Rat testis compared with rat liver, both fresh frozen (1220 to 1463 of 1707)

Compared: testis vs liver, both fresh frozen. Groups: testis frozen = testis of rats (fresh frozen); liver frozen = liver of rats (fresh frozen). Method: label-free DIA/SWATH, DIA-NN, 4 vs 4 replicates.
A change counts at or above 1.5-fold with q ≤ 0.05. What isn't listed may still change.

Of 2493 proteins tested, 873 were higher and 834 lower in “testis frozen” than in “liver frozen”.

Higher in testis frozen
Apex1 (DNA repair nuclease/redox regulator APEX1): 2.3-fold; Dmac2l (ATP synthase subunit s, mitochondrial): 2.3-fold; Larp7 (La-related protein 7): 2.3-fold; Ywhab (14-3-3 protein beta/alpha): 2.2-fold; Snrpc (U1 small nuclear ribonucleoprotein C): 2.2-fold; Nploc4 (Nuclear protein localization protein 4 homolog): 2.2-fold; Rab31 (Ras-related protein Rab-31): 2.2-fold; Stx7 (Syntaxin-7): 2.2-fold; Hdgfl2 (Hepatoma-derived growth factor-related protein 2): 2.2-fold; Ppp2r2a/Ppp2r2d (Serine/threonine-protein phosphatase 2A 55 kDa regulatory subunit B alpha isoform): 2.2-fold; Tuba1c (Tubulin alpha-1C chain): 2.2-fold; Ctps2 (CTP synthase 2): 2.2-fold; Allc (Probable inactive allantoicase): 2.2-fold; Cfl1 (Cofilin-1): 2.2-fold; Atic (Bifunctional purine biosynthesis protein ATIC): 2.2-fold; Sub1 (Activated RNA polymerase II transcriptional coactivator p15): 2.2-fold; Ubac1 (Ubiquitin-associated domain-containing protein 1): 2.2-fold; Stk24 (Serine/threonine-protein kinase 24): 2.2-fold; Ube2i (SUMO-conjugating enzyme UBC9): 2.2-fold; Add1 (Alpha-adducin): 2.2-fold; St13 (Hsc70-interacting protein): 2.2-fold; Idh3B (Isocitrate dehydrogenase [NAD] subunit beta, mitochondrial): 2.2-fold; Sf3a2 (Splicing factor 3A subunit 2): 2.2-fold; Rab11b (Ras-related protein Rab-11B): 2.2-fold.
Ubl4a (Ubiquitin-like protein 4A): 2.2-fold; Thrap3 (Thyroid hormone receptor-associated protein 3): 2.2-fold; Tra2b (Transformer-2 protein homolog beta): 2.2-fold; Ctnnbl1 (Beta-catenin-like protein 1): 2.1-fold; Ywhah (14-3-3 protein eta): 2.1-fold; Kars1 (Lysine--tRNA ligase): 2.1-fold; Hdhd2 (Haloacid dehalogenase-like hydrolase domain-containing protein 2): 2.1-fold; Ift172 (Intraflagellar transport protein 172 homolog): 2.1-fold; Xrcc1 (DNA repair protein XRCC1): 2.1-fold; Lamp1 (Lysosome-associated membrane glycoprotein 1): 2.1-fold; Psmb7 (Proteasome subunit beta type-7): 2.1-fold; Vipas39 (Spermatogenesis-defective protein 39 homolog): 2.1-fold; Hdgf (Hepatoma-derived growth factor): 2.1-fold; Eef1g (Elongation factor 1-gamma): 2.1-fold; Samm50 (Sorting and assembly machinery component 50 homolog): 2.1-fold; Ces1d (Carboxylesterase 1D): 2.1-fold; Ppip5k1 (Inositol hexakisphosphate and diphosphoinositol-pentakisphosphate kinase 1): 2.1-fold; Vcl (Vinculin): 2.1-fold; Septin3 (Neuronal-specific septin-3): 2.1-fold; Hint1 (Adenosine 5'-monophosphoramidase HINT1): 2.1-fold; Kpnb1 (Importin subunit beta-1): 2.1-fold; Septin9 (Septin-9): 2.1-fold; Txndc9 (Thioredoxin domain-containing protein 9): 2.1-fold; Habp4 (Intracellular hyaluronan-binding protein 4): 2.1-fold.
Elob (Elongin-B): 2.1-fold; Erlin2 (Erlin-2): 2.1-fold; Ube2n (Ubiquitin-conjugating enzyme E2 N): 2.1-fold; Akap1 (A-kinase anchor protein 1, mitochondrial): 2.1-fold; Ahcyl1 (S-adenosylhomocysteine hydrolase-like protein 1): 2.1-fold; Fam136a (Protein FAM136A): 2.1-fold; Orm1 (Alpha-1-acid glycoprotein): 2-fold; Pfdn2 (Prefoldin subunit 2): 2-fold; Gsn (Gelsolin): 2-fold; Tor1aip1 (Torsin-1A-interacting protein 1): 2-fold; Nup98 (Nuclear pore complex protein Nup98-Nup96): 2-fold; Atp6v1f (V-type proton ATPase subunit F): 2-fold; Faf2 (FAS-associated factor 2): 2-fold; Cnbp (CCHC-type zinc finger nucleic acid binding protein): 2-fold; Arhgap17 (Rho GTPase-activating protein 17): 2-fold; Fbxo7 (F-box only protein 7): 2-fold; Rab2a (Ras-related protein Rab-2A): 2-fold; Wars1 (Tryptophan--tRNA ligase, cytoplasmic): 2-fold; Nudt2 (Bis(5'-nucleosyl)-tetraphosphatase [asymmetrical]): 2-fold; Lmnb1 (Lamin-B1): 2-fold; Gnb4/Gnb1/Gnb2 (Guanine nucleotide-binding protein subunit beta-4): 2-fold; Bzw1 (eIF5-mimic protein 2): 2-fold; Hspa4 (Heat shock 70 kDa protein 4): 2-fold; Smad5 (Mothers against decapentaplegic homolog 5): 2-fold.
Fkbp1a (Peptidyl-prolyl cis-trans isomerase FKBP1A): 2-fold; Tpst1 (Protein-tyrosine sulfotransferase 1): 2-fold; Macf1 (Microtubule-actin cross-linking factor 1): 2-fold; H4c2 (Histone H4): 2-fold; Arglu1 (Arginine and glutamate-rich protein 1): 2-fold; Ppp6c (Serine/threonine-protein phosphatase 6 catalytic subunit): 2-fold; Nup93 (Nuclear pore complex protein Nup93): 2-fold; Prdx2 (Peroxiredoxin-2): 2-fold; Psap (Prosaposin): 2-fold; Pfn3 (Profilin-3): 2-fold; Dnm2 (Dynamin-2): 2-fold; Pdap1 (28 kDa heat- and acid-stable phosphoprotein): 2-fold; Itm2b (Integral membrane protein 2B): 1.9-fold; Khsrp (Far upstream element-binding protein 2): 1.9-fold; Hmgn5 (High mobility group nucleosome-binding domain-containing protein 5): 1.9-fold; Ppp1r12a (Protein phosphatase 1 regulatory subunit 12A): 1.9-fold; Chd5 (Chromodomain-helicase-DNA-binding protein 5): 1.9-fold; Mtpn (Myotrophin): 1.9-fold; Gstm2 (Glutathione S-transferase Mu 2): 1.9-fold; Rraga (Ras-related GTP-binding protein A): 1.9-fold; H3-3b (Histone H3.3): 1.9-fold; Tpp1 (Tripeptidyl-peptidase 1): 1.9-fold; Elp1 (Elongator complex protein 1): 1.9-fold; Tsg101 (Tumor susceptibility gene 101 protein): 1.9-fold.
Nsfl1c (NSFL1 cofactor p47): 1.9-fold; H2bc1 (Histone H2B type 1-A): 1.9-fold; Eif4a2 (Eukaryotic initiation factor 4A-II): 1.9-fold; Sbds (Ribosome maturation protein SBDS): 1.9-fold; Ddah1 (N(G),N(G)-dimethylarginine dimethylaminohydrolase 1): 1.9-fold; Bag5 (BAG family molecular chaperone regulator 5): 1.9-fold; Xpnpep3 (Xaa-Pro aminopeptidase 3): 1.9-fold; Pdcd6 (Programmed cell death protein 6): 1.9-fold; Hnrnpa1 (Heterogeneous nuclear ribonucleoprotein A1): 1.9-fold; Idh3g (Isocitrate dehydrogenase [NAD] subunit gamma 1, mitochondrial): 1.9-fold; Hagh (Hydroxyacylglutathione hydrolase, mitochondrial): 1.8-fold; Snx1 (Sorting nexin-1): 1.8-fold; Dab2 (Disabled homolog 2): 1.8-fold; Hnrnpc (Heterogeneous nuclear ribonucleoprotein C): 1.8-fold; Coro7 (Coronin-7): 1.8-fold; Rtn4 (Reticulon-4): 1.8-fold; Pfkfb3/Pfkfb1/Pfkfb4/… (6-phosphofructo-2-kinase/fructose-2,6-bisphosphatase 3): 1.8-fold; Atp6v1b2 (V-type proton ATPase subunit B, brain isoform): 1.8-fold; Pbxip1 (Pre-B-cell leukemia transcription factor-interacting protein 1): 1.8-fold; Stk3 (Serine/threonine-protein kinase 3): 1.8-fold; Copg2 (Coatomer subunit gamma-2): 1.8-fold; Ap1b1/Ap2b1 (AP-1 complex subunit beta-1): 1.8-fold; Cog7 (Conserved oligomeric Golgi complex subunit 7): 1.8-fold; Septin7 (Septin-7): 1.8-fold.
Hmgn2 (Non-histone chromosomal protein HMG-17): 1.8-fold.

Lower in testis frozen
Dbi (Acyl-CoA-binding protein): 2.2-fold; Arpc1b (Actin-related protein 2/3 complex subunit 1B): 2.2-fold; Oscp1 (Protein OSCP1): 2.2-fold; F2 (Prothrombin): 2.2-fold; Slc25a5 (ADP/ATP translocase 2): 2.2-fold; Rpn1 (Dolichyl-diphosphooligosaccharide--protein glycosyltransferase subunit 1): 2.2-fold; Mecr (Enoyl-[acyl-carrier-protein] reductase, mitochondrial): 2.2-fold; Cpox (Oxygen-dependent coproporphyrinogen-III oxidase, mitochondrial): 2.2-fold; Itsn1 (Intersectin-1): 2.2-fold; Galk2 (N-acetylgalactosamine kinase): 2.2-fold; Man2a1 (Alpha-mannosidase 2): 2.2-fold; Fabp5 (Fatty acid-binding protein 5): 2.2-fold.
Txn (Thioredoxin): 2.2-fold; Atp5mk (ATP synthase F(0) complex subunit k, mitochondrial): 2.2-fold; Prdx1 (Peroxiredoxin-1): 2.2-fold; Vamp8 (Vesicle-associated membrane protein 8): 2.2-fold; Rpl19 (Large ribosomal subunit protein eL19): 2.2-fold; Fgg (Fibrinogen gamma chain): 2.2-fold; Aldh16a1 (Aldehyde dehydrogenase family 16 member A1): 2.2-fold; Blvra (Biliverdin reductase A): 2.2-fold; Rpl36 (Large ribosomal subunit protein eL36): 2.2-fold; Letm1 (Mitochondrial proton/calcium exchanger protein): 2.2-fold; Iah1 (Isoamyl acetate-hydrolyzing esterase 1 homolog): 2.2-fold; Rabggta (Geranylgeranyl transferase type-2 subunit alpha): 2.1-fold.
Mug1 (Murinoglobulin-1): 2.1-fold; Ostf1 (Osteoclast-stimulating factor 1): 2.1-fold; Arhgef11 (Rho guanine nucleotide exchange factor 11): 2.1-fold; Ccdc22 (Coiled-coil domain-containing protein 22): 2.1-fold; Rpn2 (Dolichyl-diphosphooligosaccharide--protein glycosyltransferase subunit 2): 2.1-fold; Pars2 (Probable proline--tRNA ligase, mitochondrial): 2.1-fold; P56571 (ES1 protein homolog, mitochondrial): 2.1-fold; Rpl35a (Large ribosomal subunit protein eL33): 2.1-fold; Tmem30a (Cell cycle control protein 50A): 2.1-fold; Rps19 (Small ribosomal subunit protein eS19): 2.1-fold; Rpl13 (Large ribosomal subunit protein eL13): 2.1-fold; Slc4a1 (Band 3 anion transport protein): 2.1-fold.
Fth1 (Ferritin heavy chain): 2.1-fold; Hibadh (3-hydroxyisobutyrate dehydrogenase, mitochondrial): 2.1-fold; Rbm44 (RNA-binding protein 44): 2.1-fold; Dad1 (Dolichyl-diphosphooligosaccharide--protein glycosyltransferase subunit DAD1): 2.1-fold; Scly (Selenocysteine lyase): 2.1-fold; C8b (Complement component C8 beta chain): 2.1-fold; Uso1 (General vesicular transport factor p115): 2.1-fold; Rpl38 (Large ribosomal subunit protein eL38): 2.1-fold; P11517 (Hemoglobin subunit beta-2): 2.1-fold; Rps4x (Small ribosomal subunit protein eS4): 2.1-fold; Rpl24 (Large ribosomal subunit protein eL24): 2.1-fold; Rpl9 (Large ribosomal subunit protein uL6): 2.1-fold.
Dld (Dihydrolipoyl dehydrogenase, mitochondrial): 2.1-fold; Mbnl2 (Muscleblind-like protein 2): 2-fold; Lsr (Lipolysis-stimulated lipoprotein receptor): 2-fold; Eef2 (Elongation factor 2): 2-fold; Rps14 (Small ribosomal subunit protein uS11): 2-fold; Rabggtb (Geranylgeranyl transferase type-2 subunit beta): 2-fold; Cotl1 (Coactosin-like protein): 2-fold; Eif2s3 (Eukaryotic translation initiation factor 2 subunit 3, X-linked): 2-fold; Gyg1 (Glycogenin-1): 2-fold; Pdlim1 (PDZ and LIM domain protein 1): 2-fold; Rpl11 (Large ribosomal subunit protein uL5): 2-fold; Maip1 (m-AAA protease-interacting protein 1, mitochondrial): 2-fold.
Cdh2 (Cadherin-2): 2-fold; Sod2 (Superoxide dismutase [Mn], mitochondrial): 2-fold; Ufm1 (Ubiquitin-fold modifier 1): 2-fold; Ndrg3 (Protein NDRG3): 2-fold; Rpl36a (Large ribosomal subunit protein eL42): 2-fold; Enpep (Glutamyl aminopeptidase): 2-fold; Ca2 (Carbonic anhydrase 2): 2-fold; Rpl10 (Large ribosomal subunit protein uL16): 2-fold; Brinp1 (BMP/retinoic acid-inducible neural-specific protein 1): 2-fold; Gsto1 (Glutathione S-transferase omega-1): 2-fold; Clic4 (Chloride intracellular channel protein 4): 2-fold; Rps15a (Small ribosomal subunit protein uS8): 2-fold.
Ccdc47 (PAT complex subunit CCDC47): 2-fold; Rps8 (Small ribosomal subunit protein eS8): 2-fold; Lonp1 (Lon protease homolog, mitochondrial): 2-fold; Rpl7a (Large ribosomal subunit protein eL8): 2-fold; Pnp (Purine nucleoside phosphorylase): 2-fold; Taldo1 (Transaldolase): 2-fold; Fam162a (Protein FAM162A): 1.9-fold; Rps15 (Small ribosomal subunit protein uS19): 1.9-fold; Apeh (Acylamino-acid-releasing enzyme): 1.9-fold; Ssbp1 (Single-stranded DNA-binding protein, mitochondrial): 1.9-fold; Rps29 (Small ribosomal subunit protein uS14): 1.9-fold; Coro1a (Coronin-1A): 1.9-fold.
Rps6 (Small ribosomal subunit protein eS6): 1.9-fold; Rpl17 (Large ribosomal subunit protein uL22): 1.9-fold; Atl3 (Atlastin-3): 1.9-fold; Rpl6 (Large ribosomal subunit protein eL6): 1.9-fold; Emc8 (ER membrane protein complex subunit 8): 1.9-fold; Rpl37a (Large ribosomal subunit protein eL43): 1.9-fold; Gapdh (Glyceraldehyde-3-phosphate dehydrogenase): 1.9-fold; Cd36 (Platelet glycoprotein 4): 1.9-fold; Uqcc3 (Ubiquinol-cytochrome-c reductase complex assembly factor 3): 1.9-fold; H1-5 (Histone H1.5): 1.9-fold; Rps3 (Small ribosomal subunit protein uS3): 1.9-fold; Coq5 (2-methoxy-6-polyprenyl-1,4-benzoquinol methylase, mitochondrial): 1.9-fold.
Gfer (FAD-linked sulfhydryl oxidase ALR): 1.9-fold; Rps16 (Small ribosomal subunit protein uS9): 1.9-fold; Rps28 (Small ribosomal subunit protein eS28): 1.9-fold; Rps3a (Small ribosomal subunit protein eS1): 1.9-fold; Clpx (ATP-dependent clpX-like chaperone, mitochondrial): 1.9-fold; Tubb2a/Tubb2b (Tubulin beta-2A chain): 1.9-fold; Washc2 (WASH complex subunit 2): 1.9-fold; Nup210 (Nuclear pore membrane glycoprotein 210): 1.9-fold; Mri1 (Methylthioribose-1-phosphate isomerase): 1.9-fold; B0BNC9 (Quinone oxidoreductase-like protein 2): 1.9-fold; Plpp3 (Phospholipid phosphatase 3): 1.9-fold; Snx5 (Sorting nexin-5): 1.9-fold.
Rplp2 (Large ribosomal subunit protein P2): 1.9-fold; A1i3/Mug1/Mug2 (Alpha-1-inhibitor 3): 1.9-fold; Fdft1 (Squalene synthase): 1.9-fold; Rps11 (Small ribosomal subunit protein uS17): 1.9-fold; Rpl14 (Large ribosomal subunit protein eL14): 1.9-fold; Rpl27 (Large ribosomal subunit protein eL27): 1.9-fold; Ece1 (Endothelin-converting enzyme 1): 1.9-fold; Rpl27a (Large ribosomal subunit protein uL15): 1.9-fold; Isoc2 (Isochorismatase domain-containing protein 2): 1.9-fold; Aldh2 (Aldehyde dehydrogenase, mitochondrial): 1.9-fold; Rps20 (Small ribosomal subunit protein uS10): 1.9-fold; Rpl31 (Large ribosomal subunit protein eL31): 1.9-fold.
Rpl26 (Large ribosomal subunit protein uL24): 1.9-fold; Rpl34 (Large ribosomal subunit protein eL34): 1.9-fold; Grpel1 (GrpE protein homolog 1, mitochondrial): 1.8-fold.